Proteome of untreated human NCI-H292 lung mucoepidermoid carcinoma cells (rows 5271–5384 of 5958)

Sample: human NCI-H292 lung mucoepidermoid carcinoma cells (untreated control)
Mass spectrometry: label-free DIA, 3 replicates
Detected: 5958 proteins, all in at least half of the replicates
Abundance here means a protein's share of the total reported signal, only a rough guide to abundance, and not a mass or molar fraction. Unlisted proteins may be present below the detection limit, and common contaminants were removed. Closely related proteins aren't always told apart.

{"rank": 5271, "gene_name": "RSRC1", "description": "Serine/Arginine-related protein 53", "share (ppm)": 9.9, "found_in": "3/3"}
{"rank": 5272, "gene_name": "CEP85", "description": "Centrosomal protein of 85 kDa", "share (ppm)": 9.9, "found_in": "2/3"}
{"rank": 5273, "gene_name": "IFT74", "description": "Intraflagellar transport protein 74 homolog", "share (ppm)": 9.9, "found_in": "3/3"}
{"rank": 5274, "gene_name": "CNOT6L/CNOT6", "description": "CCR4-NOT transcription complex subunit 6-like", "share (ppm)": 9.9, "found_in": "3/3"}
{"rank": 5275, "gene_name": "TTPAL", "description": "Alpha-tocopherol transfer protein-like", "share (ppm)": 9.9, "found_in": "3/3"}
{"rank": 5276, "gene_name": "TRIOBP", "description": "TRIO and F-actin-binding protein", "share (ppm)": 9.9, "found_in": "3/3"}
{"rank": 5277, "gene_name": "CHML", "description": "Rab proteins geranylgeranyltransferase component A 2", "share (ppm)": 9.9, "found_in": "3/3"}
{"rank": 5278, "gene_name": "ZNF106", "description": "Zinc finger protein 106", "share (ppm)": 9.8, "found_in": "3/3"}
{"rank": 5279, "gene_name": "CDCA8", "description": "Borealin", "share (ppm)": 9.8, "found_in": "3/3"}
{"rank": 5280, "gene_name": "C1orf122", "description": "Uncharacterized protein C1orf122", "share (ppm)": 9.8, "found_in": "3/3"}
{"rank": 5281, "gene_name": "SNX33", "description": "Sorting nexin-33", "share (ppm)": 9.8, "found_in": "3/3"}
{"rank": 5282, "gene_name": "CLMN", "description": "Calmin", "share (ppm)": 9.8, "found_in": "3/3"}
{"rank": 5283, "gene_name": "ABL2", "description": "Tyrosine-protein kinase ABL2", "share (ppm)": 9.8, "found_in": "3/3"}
{"rank": 5284, "gene_name": "MSH3", "description": "DNA mismatch repair protein Msh3", "share (ppm)": 9.8, "found_in": "3/3"}
{"rank": 5285, "gene_name": "CLCN3", "description": "H(+)/Cl(-) exchange transporter 3", "share (ppm)": 9.7, "found_in": "3/3"}
{"rank": 5286, "gene_name": "RGS19", "description": "Regulator of G-protein signaling 19", "share (ppm)": 9.7, "found_in": "3/3"}
{"rank": 5287, "gene_name": "ZNF428", "description": "Zinc finger protein 428", "share (ppm)": 9.7, "found_in": "3/3"}
{"rank": 5288, "gene_name": "STAT5A/STAT5B", "description": "Signal transducer and activator of transcription 5A", "share (ppm)": 9.7, "found_in": "3/3"}
{"rank": 5289, "gene_name": "RSPRY1", "description": "RING finger and SPRY domain-containing protein 1", "share (ppm)": 9.7, "found_in": "3/3"}
{"rank": 5290, "gene_name": "RXRA", "description": "Retinoic acid receptor RXR-alpha", "share (ppm)": 9.7, "found_in": "3/3"}
{"rank": 5291, "gene_name": "YIPF1", "description": "Protein YIPF1", "share (ppm)": 9.7, "found_in": "3/3"}
{"rank": 5292, "gene_name": "SGF29", "description": "SAGA-associated factor 29", "share (ppm)": 9.7, "found_in": "3/3"}
{"rank": 5293, "gene_name": "ATE1", "description": "Arginyl-tRNA--protein transferase 1", "share (ppm)": 9.7, "found_in": "3/3"}
{"rank": 5294, "gene_name": "MUL1", "description": "Mitochondrial ubiquitin ligase activator of NFKB 1", "share (ppm)": 9.7, "found_in": "3/3"}
{"rank": 5295, "gene_name": "CMTR2", "description": "Cap-specific mRNA (nucleoside-2'-O-)-methyltransferase 2", "share (ppm)": 9.6, "found_in": "3/3"}
{"rank": 5296, "gene_name": "NCOA3", "description": "Nuclear receptor coactivator 3", "share (ppm)": 9.6, "found_in": "3/3"}
{"rank": 5297, "gene_name": "DMXL2", "description": "DmX-like protein 2", "share (ppm)": 9.6, "found_in": "3/3"}
{"rank": 5298, "gene_name": "DCAF5", "description": "DDB1- and CUL4-associated factor 5", "share (ppm)": 9.6, "found_in": "3/3"}
{"rank": 5299, "gene_name": "MARK3", "description": "MAP/microtubule affinity-regulating kinase 3", "share (ppm)": 9.6, "found_in": "3/3"}
{"rank": 5300, "gene_name": "RNF167", "description": "E3 ubiquitin-protein ligase RNF167", "share (ppm)": 9.6, "found_in": "3/3"}
{"rank": 5301, "gene_name": "CARD6", "description": "Caspase recruitment domain-containing protein 6", "share (ppm)": 9.6, "found_in": "3/3"}
{"rank": 5302, "gene_name": "ARAP3", "description": "Arf-GAP with Rho-GAP domain, ANK repeat and PH domain-containing protein 3", "share (ppm)": 9.6, "found_in": "3/3"}
{"rank": 5303, "gene_name": "RAB17", "description": "Ras-related protein Rab-17", "share (ppm)": 9.6, "found_in": "3/3"}
{"rank": 5304, "gene_name": "NEU1", "description": "Sialidase-1", "share (ppm)": 9.5, "found_in": "3/3"}
{"rank": 5305, "gene_name": "RHBDF1", "description": "Inactive rhomboid protein 1", "share (ppm)": 9.5, "found_in": "3/3"}
{"rank": 5306, "gene_name": "NAF1", "description": "H/ACA ribonucleoprotein complex non-core subunit NAF1", "share (ppm)": 9.5, "found_in": "3/3"}
{"rank": 5307, "gene_name": "TTL", "description": "Tubulin--tyrosine ligase", "share (ppm)": 9.5, "found_in": "3/3"}
{"rank": 5308, "gene_name": "RPAP2", "description": "Putative RNA polymerase II subunit B1 CTD phosphatase RPAP2", "share (ppm)": 9.5, "found_in": "3/3"}
{"rank": 5309, "gene_name": "DTNA", "description": "Dystrobrevin alpha", "share (ppm)": 9.5, "found_in": "3/3"}
{"rank": 5310, "gene_name": "SREK1IP1", "description": "Protein SREK1IP1", "share (ppm)": 9.5, "found_in": "3/3"}
{"rank": 5311, "gene_name": "DDX24", "description": "ATP-dependent RNA helicase DDX24", "share (ppm)": 9.5, "found_in": "3/3"}
{"rank": 5312, "gene_name": "C5orf22", "description": "UPF0489 protein C5orf22", "share (ppm)": 9.5, "found_in": "3/3"}
{"rank": 5313, "gene_name": "INTS15", "description": "Integrator complex subunit 15", "share (ppm)": 9.5, "found_in": "3/3"}
{"rank": 5314, "gene_name": "TRIM11", "description": "E3 ubiquitin-protein ligase TRIM11", "share (ppm)": 9.5, "found_in": "3/3"}
{"rank": 5315, "gene_name": "STX10", "description": "Syntaxin-10", "share (ppm)": 9.5, "found_in": "3/3"}
{"rank": 5316, "gene_name": "Mgu", "description": "Uroporphyrinogen-III synthase", "share (ppm)": 9.5, "found_in": "3/3"}
{"rank": 5317, "gene_name": "DIS3L", "description": "DIS3-like exonuclease 1", "share (ppm)": 9.4, "found_in": "3/3"}
{"rank": 5318, "gene_name": "TUT7", "description": "Terminal uridylyltransferase 7", "share (ppm)": 9.4, "found_in": "3/3"}
{"rank": 5319, "gene_name": "TOM1", "description": "Target of Myb1 membrane trafficking protein", "share (ppm)": 9.4, "found_in": "3/3"}
{"rank": 5320, "gene_name": "ALAS1", "description": "5-aminolevulinate synthase, non-specific, mitochondrial", "share (ppm)": 9.4, "found_in": "3/3"}
{"rank": 5321, "gene_name": "ATG4B", "description": "Cysteine protease ATG4B", "share (ppm)": 9.4, "found_in": "3/3"}
{"rank": 5322, "gene_name": "ZFPM1", "description": "Zinc finger protein ZFPM1", "share (ppm)": 9.4, "found_in": "3/3"}
{"rank": 5323, "gene_name": "GUF1", "description": "Translation factor GUF1, mitochondrial", "share (ppm)": 9.4, "found_in": "3/3"}
{"rank": 5324, "gene_name": "CLASRP", "description": "CLK4-associating serine/arginine rich protein", "share (ppm)": 9.4, "found_in": "3/3"}
{"rank": 5325, "gene_name": "FAM118B", "description": "Protein FAM118B", "share (ppm)": 9.4, "found_in": "3/3"}
{"rank": 5326, "gene_name": "BCL10", "description": "B-cell lymphoma/leukemia 10", "share (ppm)": 9.4, "found_in": "3/3"}
{"rank": 5327, "gene_name": "HAUS4", "description": "HAUS augmin-like complex subunit 4", "share (ppm)": 9.4, "found_in": "3/3"}
{"rank": 5328, "gene_name": "BNIP2", "description": "BCL2/adenovirus E1B 19 kDa protein-interacting protein 2", "share (ppm)": 9.4, "found_in": "3/3"}
{"rank": 5329, "gene_name": "RAD51", "description": "DNA repair protein RAD51 homolog 1", "share (ppm)": 9.4, "found_in": "3/3"}
{"rank": 5330, "gene_name": "C3orf38", "description": "Uncharacterized protein C3orf38", "share (ppm)": 9.4, "found_in": "3/3"}
{"rank": 5331, "gene_name": "QPCTL", "description": "Glutaminyl-peptide cyclotransferase-like protein", "share (ppm)": 9.4, "found_in": "3/3"}
{"rank": 5332, "gene_name": "THAP12", "description": "52 kDa repressor of the inhibitor of the protein kinase", "share (ppm)": 9.4, "found_in": "3/3"}
{"rank": 5333, "gene_name": "PAN3", "description": "PAN2-PAN3 deadenylation complex subunit PAN3", "share (ppm)": 9.4, "found_in": "3/3"}
{"rank": 5334, "gene_name": "MAEA", "description": "E3 ubiquitin-protein transferase MAEA", "share (ppm)": 9.4, "found_in": "3/3"}
{"rank": 5335, "gene_name": "VPS37B", "description": "Vacuolar protein sorting-associated protein 37B", "share (ppm)": 9.3, "found_in": "3/3"}
{"rank": 5336, "gene_name": "TRMT12", "description": "tRNA wybutosine-synthesizing protein 2 homolog", "share (ppm)": 9.3, "found_in": "3/3"}
{"rank": 5337, "gene_name": "DHX32", "description": "Putative pre-mRNA-splicing factor ATP-dependent RNA helicase DHX32", "share (ppm)": 9.3, "found_in": "3/3"}
{"rank": 5338, "gene_name": "ZDHHC6", "description": "Palmitoyltransferase ZDHHC6", "share (ppm)": 9.3, "found_in": "3/3"}
{"rank": 5339, "gene_name": "DSE", "description": "Dermatan-sulfate epimerase", "share (ppm)": 9.3, "found_in": "3/3"}
{"rank": 5340, "gene_name": "IMPACT", "description": "Protein IMPACT", "share (ppm)": 9.3, "found_in": "3/3"}
{"rank": 5341, "gene_name": "TRAPPC6B", "description": "Trafficking protein particle complex subunit 6B", "share (ppm)": 9.3, "found_in": "3/3"}
{"rank": 5342, "gene_name": "GFOD1", "description": "Glucose-fructose oxidoreductase domain-containing protein 1", "share (ppm)": 9.3, "found_in": "3/3"}
{"rank": 5343, "gene_name": "EP400", "description": "E1A-binding protein p400", "share (ppm)": 9.3, "found_in": "3/3"}
{"rank": 5344, "gene_name": "RELB", "description": "Transcription factor RelB", "share (ppm)": 9.3, "found_in": "3/3"}
{"rank": 5345, "gene_name": "DNAJB14", "description": "DnaJ homolog subfamily B member 14", "share (ppm)": 9.3, "found_in": "3/3"}
{"rank": 5346, "gene_name": "CUL7", "description": "Cullin-7", "share (ppm)": 9.3, "found_in": "3/3"}
{"rank": 5347, "gene_name": "GALNT6", "description": "Polypeptide N-acetylgalactosaminyltransferase 6", "share (ppm)": 9.2, "found_in": "3/3"}
{"rank": 5348, "gene_name": "B3GLCT", "description": "Beta-1,3-glucosyltransferase", "share (ppm)": 9.2, "found_in": "3/3"}
{"rank": 5349, "gene_name": "IRX4/IRX2", "description": "Iroquois-class homeodomain protein IRX-4", "share (ppm)": 9.2, "found_in": "3/3"}
{"rank": 5350, "gene_name": "CYP2S1", "description": "Cytochrome P450 2S1", "share (ppm)": 9.2, "found_in": "3/3"}
{"rank": 5351, "gene_name": "PLA2G6", "description": "85/88 kDa calcium-independent phospholipase A2", "share (ppm)": 9.2, "found_in": "3/3"}
{"rank": 5352, "gene_name": "LDB1", "description": "LIM domain-binding protein 1", "share (ppm)": 9.2, "found_in": "2/3"}
{"rank": 5353, "gene_name": "FMNL1", "description": "Formin-like protein 1", "share (ppm)": 9.2, "found_in": "3/3"}
{"rank": 5354, "gene_name": "MPHOSPH8", "description": "M-phase phosphoprotein 8", "share (ppm)": 9.2, "found_in": "3/3"}
{"rank": 5355, "gene_name": "HECTD4", "description": "Probable E3 ubiquitin-protein ligase HECTD4", "share (ppm)": 9.2, "found_in": "3/3"}
{"rank": 5356, "gene_name": "MECP2", "description": "Methyl-CpG-binding protein 2", "share (ppm)": 9.2, "found_in": "3/3"}
{"rank": 5357, "gene_name": "RDH10", "description": "Retinol dehydrogenase 10", "share (ppm)": 9.1, "found_in": "3/3"}
{"rank": 5358, "gene_name": "PHACTR2", "description": "Phosphatase and actin regulator 2", "share (ppm)": 9.1, "found_in": "3/3"}
{"rank": 5359, "gene_name": "SLC7A6", "description": "Y+L amino acid transporter 2", "share (ppm)": 9.1, "found_in": "3/3"}
{"rank": 5360, "gene_name": "RNF31", "description": "E3 ubiquitin-protein ligase RNF31", "share (ppm)": 9.1, "found_in": "3/3"}
{"rank": 5361, "gene_name": "ICA1", "description": "Islet cell autoantigen 1", "share (ppm)": 9.1, "found_in": "3/3"}
{"rank": 5362, "gene_name": "ANXA6", "description": "Annexin A6", "share (ppm)": 9.1, "found_in": "3/3"}
{"rank": 5363, "gene_name": "DHRS13", "description": "Dehydrogenase/reductase SDR family member 13", "share (ppm)": 9.1, "found_in": "3/3"}
{"rank": 5364, "gene_name": "SMPDL3B", "description": "Acid sphingomyelinase-like phosphodiesterase 3b", "share (ppm)": 9.1, "found_in": "3/3"}
{"rank": 5365, "gene_name": "CROCC", "description": "Rootletin", "share (ppm)": 9.1, "found_in": "2/3"}
{"rank": 5366, "gene_name": "BID", "description": "BH3-interacting domain death agonist", "share (ppm)": 9.1, "found_in": "3/3"}
{"rank": 5367, "gene_name": "SH3BP4", "description": "SH3 domain-binding protein 4", "share (ppm)": 9.1, "found_in": "3/3"}
{"rank": 5368, "gene_name": "NAV1", "description": "Neuron navigator 1", "share (ppm)": 9.1, "found_in": "3/3"}
{"rank": 5369, "gene_name": "FBXO28", "description": "F-box only protein 28", "share (ppm)": 9.1, "found_in": "3/3"}
{"rank": 5370, "gene_name": "GPR158", "description": "Metabotropic glycine receptor", "share (ppm)": 9, "found_in": "3/3"}
{"rank": 5371, "gene_name": "SIRT1", "description": "NAD-dependent protein deacetylase sirtuin-1", "share (ppm)": 9, "found_in": "3/3"}
{"rank": 5372, "gene_name": "TM7SF2", "description": "Delta(14)-sterol reductase TM7SF2", "share (ppm)": 9, "found_in": "3/3"}
{"rank": 5373, "gene_name": "NUDT12", "description": "NAD-capped RNA hydrolase NUDT12", "share (ppm)": 9, "found_in": "3/3"}
{"rank": 5374, "gene_name": "CA13", "description": "Carbonic anhydrase 13", "share (ppm)": 9, "found_in": "3/3"}
{"rank": 5375, "gene_name": "ECT2", "description": "Protein ECT2", "share (ppm)": 9, "found_in": "3/3"}
{"rank": 5376, "gene_name": "GNB4", "description": "Guanine nucleotide-binding protein subunit beta-4", "share (ppm)": 9, "found_in": "3/3"}
{"rank": 5377, "gene_name": "HAUS5", "description": "HAUS augmin-like complex subunit 5", "share (ppm)": 9, "found_in": "3/3"}
{"rank": 5378, "gene_name": "PIK3CB", "description": "Phosphatidylinositol 4,5-bisphosphate 3-kinase catalytic subunit beta isoform", "share (ppm)": 9, "found_in": "3/3"}
{"rank": 5379, "gene_name": "CTBS", "description": "Di-N-acetylchitobiase", "share (ppm)": 8.9, "found_in": "3/3"}
{"rank": 5380, "gene_name": "RNF10", "description": "E3 ubiquitin-protein ligase RNF10", "share (ppm)": 8.9, "found_in": "3/3"}
{"rank": 5381, "gene_name": "OXR1", "description": "Oxidation resistance protein 1", "share (ppm)": 8.9, "found_in": "3/3"}
{"rank": 5382, "gene_name": "NUDT18", "description": "8-oxo-dGDP phosphatase NUDT18", "share (ppm)": 8.9, "found_in": "3/3"}
{"rank": 5383, "gene_name": "PGAP4", "description": "GPI-N-acetylgalactosamine transferase PGAP4", "share (ppm)": 8.9, "found_in": "3/3"}
{"rank": 5384, "gene_name": "ZNF148", "description": "Zinc finger protein 148", "share (ppm)": 8.9, "found_in": "3/3"}